**PAFAH2 (Platelet-activating factor acetylhydrolase) in Oryctolagus cuniculus**

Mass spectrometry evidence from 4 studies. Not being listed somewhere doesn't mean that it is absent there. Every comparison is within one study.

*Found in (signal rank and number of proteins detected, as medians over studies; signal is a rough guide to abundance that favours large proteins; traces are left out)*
- seminal plasma; rank 220 of 390 (1 study)
- liver (Oryctolagus cuniculus with Rabbit haemorrhagic disease virus); rank 650 of 1200 (1 study)
- liver; rank 530 of 800 (3 studies, 530 to 620)